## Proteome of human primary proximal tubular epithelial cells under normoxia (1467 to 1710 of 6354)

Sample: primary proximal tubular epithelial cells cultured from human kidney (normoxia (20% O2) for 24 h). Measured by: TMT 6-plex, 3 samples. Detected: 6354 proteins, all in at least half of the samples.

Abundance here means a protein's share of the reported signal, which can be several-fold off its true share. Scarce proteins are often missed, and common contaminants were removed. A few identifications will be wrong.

| rank | gene | protein id | description | share (%) |
| --- | --- | --- | --- | --- |
| 1467 | COQ8B | Q96D53 | Atypical kinase COQ8B, mitochondrial | 0.015 |
| 1468 | CDH2 | P19022 | Cadherin-2 | 0.015 |
| 1469 | HINT2 | Q9BX68 | Adenosine 5'-monophosphoramidase HINT2 | 0.015 |
| 1470 | RPL35 | P42766 | Large ribosomal subunit protein uL29 | 0.015 |
| 1471 | HRAS | P01112 | GTPase HRas | 0.015 |
| 1472 | SEC24D | O94855 | Protein transport protein Sec24D | 0.015 |
| 1473 | USE1 | Q9NZ43 | Vesicle transport protein USE1 | 0.015 |
| 1474 | RNF213 | Q63HN8 | E3 ubiquitin-protein ligase RNF213 | 0.015 |
| 1475 | DHODH | Q02127 | Dihydroorotate dehydrogenase (quinone), mitochondrial | 0.015 |
| 1476 | FAT1 | A0A087WVP1 | Protocadherin Fat 1 | 0.015 |
| 1477 | STAG1 | Q8WVM7 | Cohesin subunit SA-1 | 0.015 |
| 1478 | SNRPD3 | P62318 | Small nuclear ribonucleoprotein Sm D3 | 0.015 |
| 1479 | STAU1 | O95793 | Double-stranded RNA-binding protein Staufen homolog 1 | 0.015 |
| 1480 | RBM22 | Q9NW64 | Pre-mRNA-splicing factor RBM22 | 0.015 |
| 1481 | ACP2 | P11117 | Lysosomal acid phosphatase | 0.015 |
| 1482 | NIT2 | Q9NQR4 | Omega-amidase NIT2 | 0.015 |
| 1483 | DECR2 | Q9NUI1 | Peroxisomal 2,4-dienoyl-CoA reductase [(3E)-enoyl-CoA-producing] | 0.015 |
| 1484 | MXRA7 | P84157 | Matrix-remodeling-associated protein 7 | 0.015 |
| 1485 | NASP | P49321 | Nuclear autoantigenic sperm protein | 0.015 |
| 1486 | MAGED2 | Q9UNF1 | Melanoma-associated antigen D2 | 0.015 |
| 1487 | TOR1AIP2 | Q8NFQ8 | Torsin-1A-interacting protein 2 | 0.015 |
| 1488 | SLC35A4 | L0R6Q1 | SLC35A4 upstream open reading frame protein | 0.015 |
| 1489 | ATP9A | O75110 | Probable phospholipid-transporting ATPase IIA | 0.015 |
| 1490 | MRPL48 | Q96GC5 | Large ribosomal subunit protein mL48 | 0.015 |
| 1491 | ODR4 | Q5SWX8 | Protein odr-4 homolog | 0.015 |
| 1492 | AKR1A1 | P14550 | Aldo-keto reductase family 1 member A1 | 0.015 |
| 1493 | TIMM50 | Q3ZCQ8 | Mitochondrial import inner membrane translocase subunit TIM50 | 0.015 |
| 1494 | NEDD4L | Q96PU5 | E3 ubiquitin-protein ligase NEDD4-like | 0.015 |
| 1495 | MANF | P55145 | Mesencephalic astrocyte-derived neurotrophic factor | 0.015 |
| 1496 | GORASP2 | Q9H8Y8 | Golgi reassembly-stacking protein 2 | 0.015 |
| 1497 | SLC6A6 | A0A087WY96 | Sodium- and chloride-dependent taurine transporter | 0.015 |
| 1498 | AFG2A | Q8NB90 | ATPase family gene 2 protein homolog A | 0.015 |
| 1499 | BRIX1 | Q8TDN6 | Ribosome biogenesis protein BRX1 homolog | 0.015 |
| 1500 | NOLC1 | Q14978 | Nucleolar and coiled-body phosphoprotein 1 | 0.015 |
| 1501 | DNAJB11 | Q9UBS4 | DnaJ homolog subfamily B member 11 | 0.015 |
| 1502 | CARMIL1 | Q5VZK9 | F-actin-uncapping protein LRRC16A | 0.015 |
| 1503 | FARSB | Q9NSD9 | Phenylalanine--tRNA ligase beta subunit | 0.015 |
| 1504 | TAGLN | Q01995 | Transgelin | 0.015 |
| 1505 | TEX10 | Q9NXF1 | Testis-expressed protein 10 | 0.015 |
| 1506 | PEX1 | O43933 | Peroxisomal ATPase PEX1 | 0.015 |
| 1507 | AXL | P30530 | Tyrosine-protein kinase receptor UFO | 0.015 |
| 1508 | NDUFS6 | O75380 | NADH dehydrogenase [ubiquinone] iron-sulfur protein 6, mitochondrial | 0.015 |
| 1509 | PDCD6 | O75340 | Programmed cell death protein 6 | 0.015 |
| 1510 | CORO7 | P57737 | Coronin-7 | 0.015 |
| 1511 | RAB3GAP2 | Q9H2M9 | Rab3 GTPase-activating protein non-catalytic subunit | 0.015 |
| 1512 | PYCR2 | Q96C36 | Pyrroline-5-carboxylate reductase 2 | 0.015 |
| 1513 | APEX1 | P27695 | DNA repair nuclease/redox regulator APEX1 | 0.015 |
| 1514 | MAN1A1 | P33908 | Mannosyl-oligosaccharide 1,2-alpha-mannosidase IA | 0.015 |
| 1515 | TGOLN2 | O43493 | Trans-Golgi network integral membrane protein 2 | 0.015 |
| 1516 | SEC31A | D6REX3 | Protein transport protein Sec31A | 0.015 |
| 1517 | LNPK | Q9C0E8 | Endoplasmic reticulum junction formation protein lunapark | 0.015 |
| 1518 | IMPDH2 | P12268 | Inosine-5'-monophosphate dehydrogenase 2 | 0.015 |
| 1519 | MRPL16 | Q9NX20 | Large ribosomal subunit protein uL16m | 0.015 |
| 1520 | AP1M1 | Q9BXS5 | AP-1 complex subunit mu-1 | 0.015 |
| 1521 | ALDH5A1 | P51649 | Succinate-semialdehyde dehydrogenase, mitochondrial | 0.015 |
| 1522 | TOMM20 | Q15388 | Mitochondrial import receptor subunit TOM20 homolog | 0.015 |
| 1523 | DAD1 | P61803 | Dolichyl-diphosphooligosaccharide--protein glycosyltransferase subunit DAD1 | 0.015 |
| 1524 | SLC12A2 | P55011 | Solute carrier family 12 member 2 | 0.015 |
| 1525 | ANXA7 | P20073 | Annexin A7 | 0.015 |
| 1526 | GPX8 | Q8TED1 | Probable glutathione peroxidase 8 | 0.015 |
| 1527 | SEPT7 | E7EPK1 | Septin-7 | 0.015 |
| 1528 | POGLUT2 | Q6UW63 | Protein O-glucosyltransferase 2 | 0.015 |
| 1529 | RARS2 | Q5T160 | Probable arginine--tRNA ligase, mitochondrial | 0.015 |
| 1530 | AHCTF1 | Q8WYP5 | Protein ELYS | 0.015 |
| 1531 | PTRH2 | J3KQ48 | Peptidyl-tRNA hydrolase 2, mitochondrial | 0.015 |
| 1532 | SKIC3 | Q6PGP7 | Superkiller complex protein 3 | 0.015 |
| 1533 | HIP1 | O00291 | Huntingtin-interacting protein 1 | 0.015 |
| 1534 | PRCP | P42785 | Lysosomal Pro-X carboxypeptidase | 0.014 |
| 1535 | PCBP1 | Q15365 | Poly(rC)-binding protein 1 | 0.014 |
| 1536 | RBM3 | P98179 | RNA-binding protein 3 | 0.014 |
| 1537 | RRP9 | O43818 | U3 small nucleolar RNA-interacting protein 2 | 0.014 |
| 1538 | ANP32A | P39687 | Acidic leucine-rich nuclear phosphoprotein 32 family member A | 0.014 |
| 1539 | CACNA2D1 | P54289 | Voltage-dependent calcium channel subunit alpha-2/delta-1 | 0.014 |
| 1540 | RALB | P11234 | Ras-related protein Ral-B | 0.014 |
| 1541 | KDSR | Q06136 | 3-ketodihydrosphingosine reductase | 0.014 |
| 1542 | NUDC | Q9Y266 | Nuclear migration protein nudC | 0.014 |
| 1543 | MRPL40 | Q9NQ50 | Large ribosomal subunit protein mL40 | 0.014 |
| 1544 | EPN1 | Q9Y6I3 | Epsin-1 | 0.014 |
| 1545 | STAT1 | P42224 | Signal transducer and activator of transcription 1-alpha/beta | 0.014 |
| 1546 | SLC35B2 | Q8TB61 | Adenosine 3'-phospho 5'-phosphosulfate transporter 1 | 0.014 |
| 1547 | TMED4 | Q7Z7H5 | Transmembrane emp24 domain-containing protein 4 | 0.014 |
| 1548 | PPOX | P50336 | Protoporphyrinogen oxidase | 0.014 |
| 1549 | PAK1IP1 | Q9NWT1 | p21-activated protein kinase-interacting protein 1 | 0.014 |
| 1550 | SEH1L | Q96EE3 | Nucleoporin SEH1 | 0.014 |
| 1551 | ILK | Q13418 | Scaffold protein ILK | 0.014 |
| 1552 | IDH3G | P51553 | Isocitrate dehydrogenase [NAD] subunit gamma, mitochondrial | 0.014 |
| 1553 | EEF1D | E9PRY8 | Elongation factor 1-delta | 0.014 |
| 1554 | NAT14 | Q8WUY8 | Probable N-acetyltransferase 14 | 0.014 |
| 1555 | ARMC10 | Q8N2F6 | Armadillo repeat-containing protein 10 | 0.014 |
| 1556 | HLA-B | P01889 | HLA class I histocompatibility antigen, B alpha chain | 0.014 |
| 1557 | SEPTIN11 | Q9NVA2 | Septin-11 | 0.014 |
| 1558 | KIF23 | Q02241 | Kinesin-like protein KIF23 | 0.014 |
| 1559 | TNFAIP2 | Q03169 | Tumor necrosis factor alpha-induced protein 2 | 0.014 |
| 1560 | GNAI3 | P08754 | Guanine nucleotide-binding protein G(i) subunit alpha-3 | 0.014 |
| 1561 | STRAP | Q9Y3F4 | Serine-threonine kinase receptor-associated protein | 0.014 |
| 1562 | MRPL28 | Q13084 | Large ribosomal subunit protein bL28m | 0.014 |
| 1563 | KIAA0319L | Q8IZA0 | Dyslexia-associated protein KIAA0319-like protein | 0.014 |
| 1564 | ALG5 | Q9Y673 | Dolichyl-phosphate beta-glucosyltransferase | 0.014 |
| 1565 | ICAM1 | P05362 | Intercellular adhesion molecule 1 | 0.014 |
| 1566 | CIRH1A | H3BSH7 | Cirhin | 0.014 |
| 1567 | TMEM109 | Q9BVC6 | Voltage-gated monoatomic cation channel TMEM109 | 0.014 |
| 1568 | UTP14A | Q9BVJ6 | U3 small nucleolar RNA-associated protein 14 homolog A | 0.014 |
| 1569 | RAB9A | P51151 | Ras-related protein Rab-9A | 0.014 |
| 1570 | STK11IP | Q8N1F8 | Serine/threonine-protein kinase 11-interacting protein | 0.014 |
| 1571 | NARS2 | Q96I59 | Asparaginyl-tRNA synthetase | 0.014 |
| 1572 | NCBP3 | Q53F19 | Nuclear cap-binding protein subunit 3 | 0.014 |
| 1573 | HAVCR1 | Q96D42 | Hepatitis A virus cellular receptor 1 | 0.014 |
| 1574 | TASOR | Q9UK61 | Protein TASOR | 0.014 |
| 1575 | B2M | H0YL18 | Beta-2-microglobulin form pI 5.3 | 0.014 |
| 1576 | BPHL | Q86WA6 | Serine hydrolase BPHL | 0.014 |
| 1577 | KIAA0368 | J3KN16 | Proteasome-associated protein ECM29 homolog | 0.014 |
| 1578 | PSMD1 | A0A087WW66 | 26S proteasome non-ATPase regulatory subunit 1 | 0.014 |
| 1579 | ATP6V1D | Q9Y5K8 | V-type proton ATPase subunit D | 0.014 |
| 1580 | PDP1 | Q9P0J1 | [Pyruvate dehydrogenase [acetyl-transferring]]-phosphatase 1, mitochondrial | 0.014 |
| 1581 | F11R | Q9Y624 | Junctional adhesion molecule A | 0.014 |
| 1582 | GLIPR2 | Q9H4G4 | Golgi-associated plant pathogenesis-related protein 1 | 0.014 |
| 1583 | SEMA4B | Q9NPR2 | Semaphorin-4B | 0.014 |
| 1584 | MAVS | Q7Z434 | Mitochondrial antiviral-signaling protein | 0.014 |
| 1585 | AFDN | P55196 | Afadin | 0.014 |
| 1586 | STUB1 | Q9UNE7 | E3 ubiquitin-protein ligase CHIP | 0.014 |
| 1587 | REXO2 | Q9Y3B8 | Oligoribonuclease, mitochondrial | 0.014 |
| 1588 | AASS | Q9UDR5 | Alpha-aminoadipic semialdehyde synthase, mitochondrial | 0.014 |
| 1589 | PITPNM1 | O00562 | Membrane-associated phosphatidylinositol transfer protein 1 | 0.014 |
| 1590 | HIP1R | O75146 | Huntingtin-interacting protein 1-related protein | 0.014 |
| 1591 | SLC1A5 | Q15758 | Neutral amino acid transporter B(0) | 0.014 |
| 1592 | DDX42 | Q86XP3 | ATP-dependent RNA helicase DDX42 | 0.014 |
| 1593 | TTC19 | Q6DKK2 | Tetratricopeptide repeat protein 19, mitochondrial | 0.014 |
| 1594 | RPS24 | P62847 | Small ribosomal subunit protein eS24 | 0.014 |
| 1595 | SOAT1 | P35610 | Sterol O-acyltransferase 1 | 0.014 |
| 1596 | ARL1 | P40616 | ADP-ribosylation factor-like protein 1 | 0.014 |
| 1597 | NOL10 | Q9BSC4 | Nucleolar protein 10 | 0.014 |
| 1598 | MTARC2 | Q969Z3 | Mitochondrial amidoxime reducing component 2 | 0.014 |
| 1599 | CNTNAP1 | P78357 | Contactin-associated protein 1 | 0.014 |
| 1600 | MGST3 | Q5VV89 | Microsomal glutathione S-transferase 3 | 0.014 |
| 1601 | UGDH | O60701 | UDP-glucose 6-dehydrogenase | 0.014 |
| 1602 | ACOX3 | O15254 | Peroxisomal acyl-coenzyme A oxidase 3 | 0.014 |
| 1603 | RO60 | P10155 | RNA-binding protein RO60 | 0.014 |
| 1604 | ERBB2 | P04626 | Receptor tyrosine-protein kinase erbB-2 | 0.014 |
| 1605 | DNAJB1 | P25685 | DnaJ homolog subfamily B member 1 | 0.014 |
| 1606 | SLC4A7 | Q9Y6M7 | Sodium bicarbonate cotransporter 3 | 0.014 |
| 1607 | BCAM | P50895 | Basal cell adhesion molecule | 0.014 |
| 1608 | SPCS1 | Q9Y6A9 | Signal peptidase complex subunit 1 | 0.014 |
| 1609 | SYMPK | Q92797 | Symplekin | 0.014 |
| 1610 | SNRPC | P09234 | U1 small nuclear ribonucleoprotein C | 0.014 |
| 1611 | HDGFL3 | Q9Y3E1 | Hepatoma-derived growth factor-related protein 3 | 0.014 |
| 1612 | ABCD1 | P33897 | ATP-binding cassette sub-family D member 1 | 0.014 |
| 1613 | DCTN2 | Q13561 | Dynactin subunit 2 | 0.014 |
| 1614 | MESD | Q14696 | LRP chaperone MESD | 0.014 |
| 1615 | LMO7 | F8WD26 | LIM domain only protein 7 | 0.014 |
| 1616 | MRPS25 | P82663 | Small ribosomal subunit protein mS25 | 0.014 |
| 1617 | NT5DC2 | Q9H857 | 5'-nucleotidase domain-containing protein 2 | 0.014 |
| 1618 | PKD2 | Q13563 | Polycystin-2 | 0.013 |
| 1619 | GSPT1 | P15170 | Eukaryotic peptide chain release factor GTP-binding subunit ERF3A | 0.013 |
| 1620 | NAGLU | P54802 | Alpha-N-acetylglucosaminidase | 0.013 |
| 1621 | NXF1 | Q9UBU9 | Nuclear RNA export factor 1 | 0.013 |
| 1622 | MCM5 | P33992 | DNA replication licensing factor MCM5 | 0.013 |
| 1623 | TSPO | P30536 | Translocator protein | 0.013 |
| 1624 | NCBP1 | Q09161 | Nuclear cap-binding protein subunit 1 | 0.013 |
| 1625 | SART3 | Q15020 | Spliceosome associated factor 3, U4/U6 recycling protein | 0.013 |
| 1626 | RPS14 | P62263 | Small ribosomal subunit protein uS11 | 0.013 |
| 1627 | ANO6 | Q4KMQ2 | Anoctamin-6 | 0.013 |
| 1628 | ARPC4 | P59998 | Actin-related protein 2/3 complex subunit 4 | 0.013 |
| 1629 | SAR1A | Q9NR31 | Small COPII coat GTPase SAR1A | 0.013 |
| 1630 | DHRS1 | Q96LJ7 | Dehydrogenase/reductase SDR family member 1 | 0.013 |
| 1631 | L2HGDH | Q9H9P8 | L-2-hydroxyglutarate dehydrogenase, mitochondrial | 0.013 |
| 1632 | PDK1 | Q15118 | [Pyruvate dehydrogenase (acetyl-transferring)] kinase isozyme 1, mitochondrial | 0.013 |
| 1633 | BCKDHB | P21953 | 2-oxoisovalerate dehydrogenase subunit beta, mitochondrial | 0.013 |
| 1634 | GALC | P54803 | Galactocerebrosidase | 0.013 |
| 1635 | MRPL22 | J3KQY1 | 39S ribosomal protein L22, mitochondrial | 0.013 |
| 1636 | NDUFB9 | Q9Y6M9 | NADH dehydrogenase [ubiquinone] 1 beta subcomplex subunit 9 | 0.013 |
| 1637 | ITSN1 | Q15811 | Intersectin-1 | 0.013 |
| 1638 | SVIL | O95425 | Supervillin | 0.013 |
| 1639 | UTP18 | Q9Y5J1 | U3 small nucleolar RNA-associated protein 18 homolog | 0.013 |
| 1640 | PSMC6 | A0A087X2I1 | 26S protease regulatory subunit 10B | 0.013 |
| 1641 | RPS27L | H0YMV8 | 40S ribosomal protein S27 | 0.013 |
| 1642 | TMEM87A | Q8NBN3 | Transmembrane protein 87A | 0.013 |
| 1643 | RAD23B | P54727 | UV excision repair protein RAD23 homolog B | 0.013 |
| 1644 | USP14 | P54578 | Ubiquitin carboxyl-terminal hydrolase 14 | 0.013 |
| 1645 | ATP11A | E9PEJ6 | Probable phospholipid-transporting ATPase IH | 0.013 |
| 1646 | SLC39A10 | Q9ULF5 | Zinc transporter ZIP10 | 0.013 |
| 1647 | TNFSF10 | P50591 | Tumor necrosis factor ligand superfamily member 10 | 0.013 |
| 1648 | CAVIN3 | Q969G5 | Caveolae-associated protein 3 | 0.013 |
| 1649 | PLRG1 | O43660 | Pleiotropic regulator 1 | 0.013 |
| 1650 | SCAMP4 | Q969E2 | Secretory carrier-associated membrane protein 4 | 0.013 |
| 1651 | HDHD5 | Q9BXW7 | Haloacid dehalogenase-like hydrolase domain-containing 5 | 0.013 |
| 1652 | BAIAP2L1 | Q9UHR4 | BAR/IMD domain-containing adapter protein 2-like 1 | 0.013 |
| 1653 | COA7 | Q96BR5 | Cytochrome c oxidase assembly factor 7 | 0.013 |
| 1654 | SLK | Q9H2G2 | STE20-like serine/threonine-protein kinase | 0.013 |
| 1655 | GPC4 | O75487 | Glypican-4 | 0.013 |
| 1656 | SKP1 | E5RJR5 | S-phase kinase-associated protein 1 | 0.013 |
| 1657 | NDUFA2 | O43678 | NADH dehydrogenase [ubiquinone] 1 alpha subcomplex subunit 2 | 0.013 |
| 1658 | EXOC2 | Q96KP1 | Exocyst complex component 2 | 0.013 |
| 1659 | APOO | Q9BUR5 | MICOS complex subunit MIC26 | 0.013 |
| 1660 | MYDGF | Q969H8 | Myeloid-derived growth factor | 0.013 |
| 1661 | MRPS24 | Q96EL2 | Small ribosomal subunit protein uS3m | 0.013 |
| 1662 | DNAJB12 | J3KPS0 | DnaJ (Hsp40) homolog, subfamily B, member 12, isoform CRA_c | 0.013 |
| 1663 | KRR1 | Q13601 | KRR1 small subunit processome component homolog | 0.013 |
| 1664 | CLN5 | O75503 | Bis(monoacylglycero)phosphate synthase CLN5 | 0.013 |
| 1665 | ARMCX1 | Q9P291 | Armadillo repeat-containing X-linked protein 1 | 0.013 |
| 1666 | TOMM5 | Q8N4H5 | Mitochondrial import receptor subunit TOM5 homolog | 0.013 |
| 1667 | CD47 | Q08722 | Leukocyte surface antigen CD47 | 0.013 |
| 1668 | ME1 | P48163 | NADP-dependent malic enzyme | 0.013 |
| 1669 | PDZK1 | Q5T2W1 | Na(+)/H(+) exchange regulatory cofactor NHE-RF3 | 0.013 |
| 1670 | YKT6 | O15498 | Synaptobrevin homolog YKT6 | 0.013 |
| 1671 | ACBD3 | Q9H3P7 | Golgi resident protein GCP60 | 0.013 |
| 1672 | DDRGK1 | Q96HY6 | DDRGK domain-containing protein 1 | 0.013 |
| 1673 | GOLM2 | Q6P4E1 | Protein GOLM2 | 0.013 |
| 1674 | H1-10 | Q92522 | Histone H1.10 | 0.013 |
| 1675 | SPRYD4 | Q8WW59 | SPRY domain-containing protein 4 | 0.013 |
| 1676 | STX3 | Q13277 | Syntaxin-3 | 0.013 |
| 1677 | TINAGL1 | Q9GZM7 | Tubulointerstitial nephritis antigen-like | 0.013 |
| 1678 | LAMTOR3 | Q9UHA4 | Ragulator complex protein LAMTOR3 | 0.013 |
| 1679 | AMACR | Q9UHK6 | Alpha-methylacyl-CoA racemase | 0.013 |
| 1680 | SURF1 | Q15526 | Surfeit locus protein 1 | 0.013 |
| 1681 | TPT1 | Q5W0H4 | Translationally-controlled tumor protein | 0.013 |
| 1682 | HMGB2 | P26583 | High mobility group protein B2 | 0.013 |
| 1683 | UQCR10 | Q9UDW1 | Cytochrome b-c1 complex subunit 9 | 0.013 |
| 1684 | TENM4 | Q6N022 | Teneurin-4 | 0.013 |
| 1685 | UACA | Q9BZF9 | Uveal autoantigen with coiled-coil domains and ankyrin repeats | 0.013 |
| 1686 | MTPAP | Q9NVV4 | Poly(A) RNA polymerase, mitochondrial | 0.013 |
| 1687 | SLC25A4 | P12235 | ADP/ATP translocase 1 | 0.013 |
| 1688 | FUCA2 | Q9BTY2 | Plasma alpha-L-fucosidase | 0.013 |
| 1689 | TBXAS1 | P24557 | Thromboxane-A synthase | 0.013 |
| 1690 | GGCX | P38435 | Vitamin K-dependent gamma-carboxylase | 0.013 |
| 1691 | KIF2A | O00139 | Kinesin-like protein KIF2A | 0.013 |
| 1692 | UFSP2 | Q9NUQ7 | Ufm1-specific protease 2 | 0.013 |
| 1693 | HEBP1 | Q9NRV9 | Heme-binding protein 1 | 0.013 |
| 1694 | UTP11 | Q9Y3A2 | Probable U3 small nucleolar RNA-associated protein 11 | 0.013 |
| 1695 | CD46 | P15529 | Membrane cofactor protein | 0.013 |
| 1696 | ACAD8 | Q9UKU7 | Isobutyryl-CoA dehydrogenase, mitochondrial | 0.013 |
| 1697 | FSCN1 | Q16658 | Fascin | 0.013 |
| 1698 | RAB5A | P20339 | Ras-related protein Rab-5A | 0.013 |
| 1699 | CIRBP | Q14011 | Cold-inducible RNA-binding protein | 0.013 |
| 1700 | NOP16 | Q9Y3C1 | Nucleolar protein 16 | 0.013 |
| 1701 | CERS2 | Q96G23 | Ceramide synthase 2 | 0.013 |
| 1702 | GPAT3 | Q53EU6 | Glycerol-3-phosphate acyltransferase 3 | 0.013 |
| 1703 | EMC3 | Q9P0I2 | ER membrane protein complex subunit 3 | 0.013 |
| 1704 | RINT1 | Q6NUQ1 | RAD50-interacting protein 1 | 0.013 |
| 1705 | PRRC2C | Q9Y520 | Protein PRRC2C | 0.013 |
| 1706 | MRPS30 | Q9NP92 | Large ribosomal subunit protein mL65 | 0.013 |
| 1707 | MRPS10 | P82664 | Small ribosomal subunit protein uS10m | 0.013 |
| 1708 | NDUFAB1 | O14561 | Acyl carrier protein, mitochondrial | 0.013 |
| 1709 | TWF1 | Q12792 | Twinfilin-1 | 0.013 |
| 1710 | EHD1 | A0A024R571 | EH domain-containing protein 1 | 0.013 |